# RHTO_06598 Eukaryotic translation initiation factor 3 subunit K, Rhodotorula toruloides [M7WJP3]

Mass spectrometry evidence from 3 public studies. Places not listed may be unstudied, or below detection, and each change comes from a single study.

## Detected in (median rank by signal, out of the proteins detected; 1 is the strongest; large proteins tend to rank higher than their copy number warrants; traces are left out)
• cultured cells	#690 of 2800 (3 studies, 430 to 860)

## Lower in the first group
• 120 h stationary phase vs 48 h exponential phase — Rhodotorula toruloides cells grown on xylose in batch bioreactors — 2.3x (n=3)
• 168 h late stationary phase vs 48 h exponential phase — Rhodotorula toruloides cells grown on xylose in batch bioreactors — 2.3x (n=3)